## SPBC1271.14 (Arginine biosynthesis bifunctional protein ArgJ, mitochondrial) in Schizosaccharomyces pombe

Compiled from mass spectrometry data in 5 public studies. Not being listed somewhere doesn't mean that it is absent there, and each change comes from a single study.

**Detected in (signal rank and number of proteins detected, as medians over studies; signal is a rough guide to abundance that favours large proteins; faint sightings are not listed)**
- cultured cells; rank 1100 of 2400 (3 studies, 730 to 1500)

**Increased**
- phosphate-free medium for 4 h vs before starvation [Schizosaccharomyces pombe whole-cell lysates]: 1.6-fold
- phosphate-free medium for 8 h vs before starvation [Schizosaccharomyces pombe whole-cell lysates]: 1.9-fold
- phosphate-free medium for 12 h vs before starvation [Schizosaccharomyces pombe whole-cell lysates]: 2.5-fold
- phosphate-free medium for 24 h vs before starvation [Schizosaccharomyces pombe whole-cell lysates]: 3.1-fold
- phosphate starvation for 12 h vs phosphate-replete medium [culture medium of Schizosaccharomyces pombe cells grown in defined synthetic medium for 12 h]: 2.8-fold (n=3)